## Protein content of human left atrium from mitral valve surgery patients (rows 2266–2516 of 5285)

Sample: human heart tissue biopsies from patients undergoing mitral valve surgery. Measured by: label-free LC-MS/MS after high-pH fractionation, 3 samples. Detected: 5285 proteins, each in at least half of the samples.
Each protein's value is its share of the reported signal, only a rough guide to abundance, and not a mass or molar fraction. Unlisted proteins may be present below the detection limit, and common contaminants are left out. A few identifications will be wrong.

2266. DNAJC3 DnaJ homolog subfamily C member 3 [Q13217]	21 ppm
2267. MRPL44 Large ribosomal subunit protein mL44 [Q9H9J2]	21 ppm
2268. MTX1 Metaxin-1 [Q13505]	21 ppm
2269. CHORDC1 Cysteine and histidine-rich domain-containing protein 1 [Q9UHD1]	21 ppm
2270. NLN Neurolysin, mitochondrial [Q9BYT8]	21 ppm
2271. MOGS mannosyl-oligosaccharide glucosidase [ENSP00000233616]	21 ppm
2272. NPC2 NPC intracellular cholesterol transporter 2 [P61916]	21 ppm
2273. PREB Guanine nucleotide-exchange factor SEC12 [Q9HCU5]	20 ppm
2274. RPL27A Large ribosomal subunit protein uL15 [P46776]	20 ppm
2275. IGFALS Insulin-like growth factor-binding protein complex acid labile subunit [P35858]	20 ppm
2276. PURB Transcriptional regulator protein Pur-beta [Q96QR8]	20 ppm
2277. GIMAP4 GTPase IMAP family member 4 [Q9NUV9]	20 ppm
2278. LMO7 LIM domain 7 [ENSP00000433352]	20 ppm
2279. PPME1 Protein phosphatase methylesterase 1 [Q9Y570]	20 ppm
2280. TRMT112 Multifunctional methyltransferase subunit TRM112-like protein [Q9UI30]	20 ppm
2281. ACACB Acetyl-CoA carboxylase 2 [O00763]	20 ppm
2282. MTCH1 Mitochondrial carrier homolog 1 [Q9NZJ7]	20 ppm
2283. NUDT2 Bis(5'-nucleosyl)-tetraphosphatase [asymmetrical] [P50583]	20 ppm
2284. TMOD3 Tropomodulin-3 [Q9NYL9]	20 ppm
2285. CPT1A Carnitine O-palmitoyltransferase 1, liver isoform [P50416]	20 ppm
2286. NT5C1A Cytosolic 5'-nucleotidase 1A [Q9BXI3]	20 ppm
2287. PRKCD Protein kinase C delta type [Q05655]	20 ppm
2288. ALDH16A1 Aldehyde dehydrogenase family 16 member A1 [Q8IZ83]	20 ppm
2289. PTMS parathymosin [ENSP00000478828]	20 ppm
2290. ACACA Acetyl-CoA carboxylase 1 [Q13085]	20 ppm
2291. SUPT5H Transcription elongation factor SPT5 [O00267]	20 ppm
2292. KYAT1 cysteine conjugate-beta lyase, cytoplasmic [ENSP00000399415]	20 ppm
2293. AFG1L AFG1-like ATPase [Q8WV93]	20 ppm
2294. EXOG Nuclease EXOG, mitochondrial [Q9Y2C4]	20 ppm
2295. CBX3 Chromobox protein homolog 3 [Q13185]	20 ppm
2296. HINT3 Adenosine 5'-monophosphoramidase HINT3 [Q9NQE9]	20 ppm
2297. PNP Purine nucleoside phosphorylase [P00491]	20 ppm
2298. MTMR9 Myotubularin-related protein 9 [Q96QG7]	20 ppm
2299. MED12L Mediator of RNA polymerase II transcription subunit 12-like protein [Q86YW9]	20 ppm
2300. DNAJB11 DnaJ homolog subfamily B member 11 [Q9UBS4]	20 ppm
2301. ACOX3 Peroxisomal acyl-coenzyme A oxidase 3 [O15254]	20 ppm
2302. EXOC6B Exocyst complex component 6B [Q9Y2D4]	20 ppm
2303. FAM98A Protein FAM98A [Q8NCA5]	20 ppm
2304. WNK1 Serine/threonine-protein kinase WNK1 [Q9H4A3]	20 ppm
2305. RAB5C Ras-related protein Rab-5C [P51148]	20 ppm
2306. YAP1 Transcriptional coactivator YAP1 [P46937]	20 ppm
2307. SPHKAP A-kinase anchor protein SPHKAP [Q2M3C7]	20 ppm
2308. GAMT Guanidinoacetate N-methyltransferase [Q14353]	20 ppm
2309. SEC23IP SEC23-interacting protein [Q9Y6Y8]	20 ppm
2310. CRKL Crk-like protein [P46109]	20 ppm
2311. TMEM65 Transmembrane protein 65 [Q6PI78]	20 ppm
2312. HOOK3 Protein Hook homolog 3 [Q86VS8]	20 ppm
2313. PPP1R14C Protein phosphatase 1 regulatory subunit 14C [Q8TAE6]	20 ppm
2314. CYBRD1 Plasma membrane ascorbate-dependent reductase CYBRD1 [Q53TN4]	20 ppm
2315. MYDGF Myeloid-derived growth factor [Q969H8]	20 ppm
2316. HBS1L HBS1-like protein [Q9Y450]	19 ppm
2317. SLC16A1 Monocarboxylate transporter 1 [P53985]	19 ppm
2318. ARMCX1 Armadillo repeat-containing X-linked protein 1 [Q9P291]	19 ppm
2319. ERI3 ERI1 exoribonuclease 3 [O43414]	19 ppm
2320. WDR13 WD repeat-containing protein 13 [Q9H1Z4]	19 ppm
2321. MRPL13 Large ribosomal subunit protein uL13m [Q9BYD1]	19 ppm
2322. PDE12 2',5'-phosphodiesterase 12 [Q6L8Q7]	19 ppm
2323. EXOC4 Exocyst complex component 4 [Q96A65]	19 ppm
2324. PITHD1 PITH domain-containing protein 1 [Q9GZP4]	19 ppm
2325. RBBP4 Histone-binding protein RBBP4 [Q09028]	19 ppm
2326. SWAP70 Switch-associated protein 70 [Q9UH65]	19 ppm
2327. COMMD1 COMM domain-containing protein 1 [Q8N668]	19 ppm
2328. TNNI1 Troponin I, slow skeletal muscle [P19237]	19 ppm
2329. RPA1 Replication protein A 70 kDa DNA-binding subunit [P27694]	19 ppm
2330. SH3GL1 Endophilin-A2 [Q99961]	19 ppm
2331. RPIA Ribose-5-phosphate isomerase [P49247]	19 ppm
2332. CORO1A Coronin-1A [P31146]	19 ppm
2333. CHMP5 Charged multivesicular body protein 5 [Q9NZZ3]	19 ppm
2334. CPQ Carboxypeptidase Q [Q9Y646]	19 ppm
2335. SART3 squamous cell carcinoma antigen recognized by T cells 3 [ENSP00000228284]	19 ppm
2336. APOL2 Apolipoprotein L2 [Q9BQE5]	19 ppm
2337. TIMM8B translocase of inner mitochondrial membrane 8 homolog B (yeast) [ENSP00000438455]	19 ppm
2338. PDCD10 Programmed cell death protein 10 [Q9BUL8]	19 ppm
2339. PPP6C Serine/threonine-protein phosphatase 6 catalytic subunit [O00743]	19 ppm
2340. FOLR2 Folate receptor beta [P14207]	19 ppm
2341. RPS26 Small ribosomal subunit protein eS26 [P62854]	19 ppm
2342. RANGAP1 Ran GTPase-activating protein 1 [P46060]	19 ppm
2343. FDX1 Adrenodoxin, mitochondrial [P10109]	19 ppm
2344. VPS28 Vacuolar protein sorting-associated protein 28 homolog [Q9UK41]	19 ppm
2345. SRP54 Signal recognition particle subunit SRP54 [P61011]	19 ppm
2346. COL4A2 Collagen alpha-2(IV) chain [P08572]	19 ppm
2347. ATE1 Arginyl-tRNA--protein transferase 1 [O95260]	19 ppm
2348. DBN1 Drebrin [Q16643]	19 ppm
2349. NT5DC1 5'-nucleotidase domain-containing protein 1 [Q5TFE4]	19 ppm
2350. BCLAF1 Bcl-2-associated transcription factor 1 [Q9NYF8]	19 ppm
2351. DHRS7C Dehydrogenase/reductase SDR family member 7C [A6NNS2]	19 ppm
2352. MCUR1 Mitochondrial calcium uniporter regulator 1 [Q96AQ8]	19 ppm
2353. GOSR2 Golgi SNAP receptor complex member 2 [O14653]	19 ppm
2354. EIF6 Eukaryotic translation initiation factor 6 [P56537]	19 ppm
2355. CD93 Complement component C1q receptor [Q9NPY3]	19 ppm
2356. OSBPL1A Oxysterol-binding protein-related protein 1 [Q9BXW6]	19 ppm
2357. MTMR6 Phosphatidylinositol-3,5-bisphosphate 3-phosphatase MTMR6 [Q9Y217]	19 ppm
2358. TP53I3 Quinone oxidoreductase PIG3 [Q53FA7]	19 ppm
2359. LZIC Protein LZIC [Q8WZA0]	19 ppm
2360. MOCS1 molybdenum cofactor synthesis 1 [ENSP00000362282]	19 ppm
2361. GFM2 Ribosome-releasing factor 2, mitochondrial [Q969S9]	19 ppm
2362. MRPL50 Large ribosomal subunit protein mL50 [Q8N5N7]	19 ppm
2363. KPNA3 Importin subunit alpha-4 [O00505]	19 ppm
2364. TMX3 Protein disulfide-isomerase TMX3 [Q96JJ7]	19 ppm
2365. MEMO1 Protein MEMO1 [Q9Y316]	19 ppm
2366. YARS2 Tyrosine--tRNA ligase, mitochondrial [Q9Y2Z4]	19 ppm
2367. CNTN1 Contactin-1 [Q12860]	19 ppm
2368. STT3B Dolichyl-diphosphooligosaccharide--protein glycosyltransferase subunit STT3B [Q8TCJ2]	19 ppm
2369. BTF3L4 Transcription factor BTF3 homolog 4 [Q96K17]	19 ppm
2370. HOMER1 Homer protein homolog 1 [Q86YM7]	19 ppm
2371. HNRNPF Heterogeneous nuclear ribonucleoprotein F [P52597]	19 ppm
2372. EIF3J Eukaryotic translation initiation factor 3 subunit J [O75822]	19 ppm
2373. AGPS Alkyldihydroxyacetonephosphate synthase, peroxisomal [O00116]	19 ppm
2374. DCLK1 Serine/threonine-protein kinase DCLK1 [O15075]	19 ppm
2375. NUBP1 Cytosolic Fe-S cluster assembly factor NUBP1 [P53384]	19 ppm
2376. STX4 Syntaxin-4 [Q12846]	19 ppm
2377. PSME4 Proteasome activator complex subunit 4 [Q14997]	19 ppm
2378. RAB3GAP2 Rab3 GTPase-activating protein non-catalytic subunit [Q9H2M9]	18 ppm
2379. SYNJ2BP Synaptojanin-2-binding protein [P57105]	18 ppm
2380. CCAR2 Cell cycle and apoptosis regulator protein 2 [Q8N163]	18 ppm
2381. KIF13A Kinesin-like protein KIF13A [Q9H1H9]	18 ppm
2382. BST1 ADP-ribosyl cyclase/cyclic ADP-ribose hydrolase 2 [Q10588]	18 ppm
2383. FBXW2 F-box/WD repeat-containing protein 2 [Q9UKT8]	18 ppm
2384. CSRP2 Cysteine and glycine-rich protein 2 [Q16527]	18 ppm
2385. PLXNB2 Plexin-B2 [O15031]	18 ppm
2386. MRPL9 Large ribosomal subunit protein bL9m [Q9BYD2]	18 ppm
2387. ADA Adenosine deaminase [P00813]	18 ppm
2388. MRPL17 Large ribosomal subunit protein bL17m [Q9NRX2]	18 ppm
2389. CD2AP CD2-associated protein [Q9Y5K6]	18 ppm
2390. NRDC Nardilysin [O43847]	18 ppm
2391. BOLA2 BolA-like protein 2 [Q9H3K6]	18 ppm
2392. HIGD2A HIG1 domain family member 2A, mitochondrial [Q9BW72]	18 ppm
2393. MRPL20 Large ribosomal subunit protein bL20m [Q9BYC9]	18 ppm
2394. GPHN Gephyrin [Q9NQX3]	18 ppm
2395. RAD50 DNA repair protein RAD50 [Q92878]	18 ppm
2396. WASHC2A WASH complex subunit 2A [Q641Q2]	18 ppm
2397. MAP2K4 Dual specificity mitogen-activated protein kinase kinase 4 [P45985]	18 ppm
2398. RABGAP1 Rab GTPase-activating protein 1 [Q9Y3P9]	18 ppm
2399. TRMT11 tRNA (guanine(10)-N(2))-methyltransferase TRMT11 [Q7Z4G4]	18 ppm
2400. MRPL49 Large ribosomal subunit protein mL49 [Q13405]	18 ppm
2401. ARHGAP17 Rho GTPase-activating protein 17 [Q68EM7]	18 ppm
2402. UQCR11 Cytochrome b-c1 complex subunit 10 [O14957]	18 ppm
2403. CDK5RAP3 CDK5 regulatory subunit-associated protein 3 [Q96JB5]	18 ppm
2404. CLASP2 CLIP-associating protein 2 [O75122]	18 ppm
2405. CDK18 Cyclin-dependent kinase 18 [Q07002]	18 ppm
2406. SAR1B Small COPII coat GTPase SAR1B [Q9Y6B6]	18 ppm
2407. NUDT4 Diphosphoinositol polyphosphate phosphohydrolase 2 [Q9NZJ9]	18 ppm
2408. ATG3 Ubiquitin-like-conjugating enzyme ATG3 [Q9NT62]	18 ppm
2409. MRPL45 mitochondrial ribosomal protein L45 [ENSP00000484903]	18 ppm
2410. GALT Galactose-1-phosphate uridylyltransferase [P07902]	18 ppm
2411. COMMD9 COMM domain-containing protein 9 [Q9P000]	18 ppm
2412. PALM Paralemmin-1 [O75781]	18 ppm
2413. PMVK Phosphomevalonate kinase [Q15126]	18 ppm
2414. PPP2R5D Serine/threonine-protein phosphatase 2A 56 kDa regulatory subunit delta isoform [Q14738]	18 ppm
2415. AP1B1 AP-1 complex subunit beta-1 [Q10567]	18 ppm
2416. PUF60 Poly(U)-binding-splicing factor PUF60 [Q9UHX1]	18 ppm
2417. MAVS Mitochondrial antiviral-signaling protein [Q7Z434]	18 ppm
2418. COQ10B Coenzyme Q-binding protein COQ10 homolog B, mitochondrial [Q9H8M1]	18 ppm
2419. TMEM120A Transmembrane protein 120A [Q9BXJ8]	18 ppm
2420. STAM Signal transducing adapter molecule 1 [Q92783]	18 ppm
2421. PPM1B Protein phosphatase 1B [O75688]	18 ppm
2422. H2AC7/H2AC12/H2AC14/… Histone H2A type 1-D [P20671]	18 ppm
2423. AKAP9 A-kinase anchor protein 9 [Q99996]	18 ppm
2424. KATNAL2 Katanin p60 ATPase-containing subunit A-like 2 [Q8IYT4]	18 ppm, found in 2 of 3
2425. TRAPPC6B Trafficking protein particle complex subunit 6B [Q86SZ2]	18 ppm
2426. TBCEL Tubulin-specific chaperone cofactor E-like protein [Q5QJ74]	18 ppm
2427. SKIC2 Superkiller complex protein 2 [Q15477]	18 ppm
2428. PPP2R3B Serine/threonine-protein phosphatase 2A regulatory subunit B'' subunit beta [Q9Y5P8]	18 ppm
2429. NAA10 N-alpha-acetyltransferase 10 [P41227]	18 ppm
2430. SETD7 Histone-lysine N-methyltransferase SETD7 [Q8WTS6]	18 ppm
2431. NUBP2 Cytosolic Fe-S cluster assembly factor NUBP2 [Q9Y5Y2]	18 ppm
2432. NFKB1 Nuclear factor NF-kappa-B p105 subunit [P19838]	18 ppm
2433. SLC16A7 Monocarboxylate transporter 2 [O60669]	18 ppm
2434. EIF2B3 Translation initiation factor eIF2B subunit gamma [Q9NR50]	18 ppm
2435. SCAMP3 Secretory carrier-associated membrane protein 3 [O14828]	17 ppm
2436. CTSC Dipeptidyl peptidase 1 [P53634]	17 ppm
2437. CHMP1B Charged multivesicular body protein 1b [Q7LBR1]	17 ppm
2438. CD47 Leukocyte surface antigen CD47 [Q08722]	17 ppm
2439. EPDR1 Mammalian ependymin-related protein 1 [Q9UM22]	17 ppm
2440. PLEKHA5 Pleckstrin homology domain-containing family A member 5 [Q9HAU0]	17 ppm
2441. HS1BP3 HCLS1-binding protein 3 [Q53T59]	17 ppm
2442. IQGAP2 Ras GTPase-activating-like protein IQGAP2 [Q13576]	17 ppm
2443. BST2 Bone marrow stromal antigen 2 [Q10589]	17 ppm
2444. MAP1S Microtubule-associated protein 1S [Q66K74]	17 ppm
2445. NT5E 5'-nucleotidase [P21589]	17 ppm
2446. P4HA2 Prolyl 4-hydroxylase subunit alpha-2 [O15460]	17 ppm
2447. DYNC1I1 Cytoplasmic dynein 1 intermediate chain 1 [O14576]	17 ppm
2448. SSC5D Soluble scavenger receptor cysteine-rich domain-containing protein SSC5D [A1L4H1]	17 ppm
2449. MRPS14 Small ribosomal subunit protein uS14m [O60783]	17 ppm
2450. ELN elastin [ENSP00000351807]	17 ppm
2451. MRC1 Macrophage mannose receptor 1 [P22897]	17 ppm
2452. DYNLL1 Dynein light chain 1, cytoplasmic [P63167]	17 ppm
2453. SQSTM1 Sequestosome-1 [Q13501]	17 ppm
2454. P4HA1 Prolyl 4-hydroxylase subunit alpha-1 [P13674]	17 ppm
2455. MAPKAPK3 MAP kinase-activated protein kinase 3 [Q16644]	17 ppm
2456. GFPT1 Glutamine--fructose-6-phosphate aminotransferase [isomerizing] 1 [Q06210]	17 ppm
2457. UFC1 Ubiquitin-fold modifier-conjugating enzyme 1 [Q9Y3C8]	17 ppm
2458. ABI1 Abl interactor 1 [Q8IZP0]	17 ppm
2459. TTC38 Tetratricopeptide repeat protein 38 [Q5R3I4]	17 ppm
2460. MRPL38 Large ribosomal subunit protein mL38 [Q96DV4]	17 ppm
2461. PRRC2C Protein PRRC2C [Q9Y520]	17 ppm
2462. TPMT Thiopurine S-methyltransferase [P51580]	17 ppm
2463. MRPL53 Large ribosomal subunit protein mL53 [Q96EL3]	17 ppm
2464. UBL5 Ubiquitin-like protein 5 [Q9BZL1]	17 ppm
2465. STX12 Syntaxin-12 [Q86Y82]	17 ppm
2466. ARMCX2 Armadillo repeat-containing X-linked protein 2 [Q7L311]	17 ppm
2467. WDR44 WD repeat-containing protein 44 [Q5JSH3]	17 ppm
2468. SMARCA2 SWI/SNF-related matrix-associated actin-dependent regulator of chromatin subfamily A member 2 [P51531]	17 ppm
2469. HSPE1-MOB4 HSPE1-MOB4 readthrough [ENSP00000474534]	17 ppm
2470. SORBS3 Vinexin [O60504]	17 ppm
2471. CILP Cartilage intermediate layer protein 1 [O75339]	17 ppm
2472. BOLA3 BolA-like protein 3 [Q53S33]	17 ppm
2473. CSNK2B Casein kinase II subunit beta [P67870]	17 ppm
2474. LSM2 U6 snRNA-associated Sm-like protein LSm2 [Q9Y333]	17 ppm
2475. EPS15 Epidermal growth factor receptor substrate 15 [P42566]	17 ppm
2476. H2AZ2/H2AZ1 Histone H2A.V [Q71UI9]	17 ppm
2477. POLDIP2 Polymerase delta-interacting protein 2 [Q9Y2S7]	17 ppm
2478. NUDT8 Mitochondrial coenzyme A diphosphatase NUDT8 [Q8WV74]	17 ppm
2479. DYNLT3 Dynein light chain Tctex-type 3 [P51808]	17 ppm
2480. CHCHD6 MICOS complex subunit MIC25 [Q9BRQ6]	17 ppm
2481. HSCB Iron-sulfur cluster co-chaperone protein HscB [Q8IWL3]	17 ppm
2482. KIF1C Kinesin-like protein KIF1C [O43896]	17 ppm
2483. TIAL1 Nucleolysin TIAR [Q01085]	17 ppm
2484. ATP6V1C1 V-type proton ATPase subunit C 1 [P21283]	17 ppm
2485. MRI1 Methylthioribose-1-phosphate isomerase [Q9BV20]	17 ppm
2486. EMC2 ER membrane protein complex subunit 2 [Q15006]	17 ppm
2487. ABCB8 Mitochondrial potassium channel ATP-binding subunit [Q9NUT2]	17 ppm
2488. SDHAF4 Succinate dehydrogenase assembly factor 4, mitochondrial [Q5VUM1]	16 ppm
2489. UBAC1 Ubiquitin-associated domain-containing protein 1 [Q9BSL1]	16 ppm
2490. MICALL1 MICAL-like protein 1 [Q8N3F8]	16 ppm
2491. SURF1 Surfeit locus protein 1 [Q15526]	16 ppm
2492. TMX4 Thioredoxin-related transmembrane protein 4 [Q9H1E5]	16 ppm
2493. STARD10 START domain-containing protein 10 [Q9Y365]	16 ppm
2494. B3GLCT Beta-1,3-glucosyltransferase [Q6Y288]	16 ppm
2495. ENG Endoglin [P17813]	16 ppm
2496. MAN2C1 Alpha-mannosidase 2C1 [Q9NTJ4]	16 ppm
2497. TCEAL3/TCEAL5/TCEAL6 Transcription elongation factor A protein-like 3 [Q969E4]	16 ppm
2498. ADRM1 Proteasomal ubiquitin receptor ADRM1 [Q16186]	16 ppm
2499. PI4KA Phosphatidylinositol 4-kinase alpha [P42356]	16 ppm
2500. CISD2 CDGSH iron-sulfur domain-containing protein 2 [Q8N5K1]	16 ppm
2501. PXDN Peroxidasin homolog [Q92626]	16 ppm
2502. MRPL58 Large ribosomal subunit protein mL62 [Q14197]	16 ppm
2503. ITPA Inosine triphosphate pyrophosphatase [Q9BY32]	16 ppm
2504. MRPS30 Large ribosomal subunit protein mL65 [Q9NP92]	16 ppm
2505. ACTN3 actinin, alpha 3 (gene/pseudogene) [ENSP00000422007]	16 ppm
2506. KANK1 KN motif and ankyrin repeat domains 1 [ENSP00000477725]	16 ppm
2507. DHRS7B Dehydrogenase/reductase SDR family member 7B [Q6IAN0]	16 ppm
2508. DPT Dermatopontin [Q07507]	16 ppm
2509. SERPINA5 Plasma serine protease inhibitor [P05154]	16 ppm
2510. CSNK1A1 casein kinase 1, alpha 1 [ENSP00000421689]	16 ppm
2511. AKAP13 A-kinase anchor protein 13 [Q12802]	16 ppm
2512. RHOT2 Mitochondrial Rho GTPase 2 [Q8IXI1]	16 ppm
2513. PGRMC2 Membrane-associated progesterone receptor component 2 [O15173]	16 ppm
2514. MRPL43 Large ribosomal subunit protein mL43 [Q8N983]	16 ppm
2515. CHL1 Neural cell adhesion molecule L1-like protein [O00533]	16 ppm
2516. DCUN1D1 DCN1-like protein 1 [Q96GG9]	16 ppm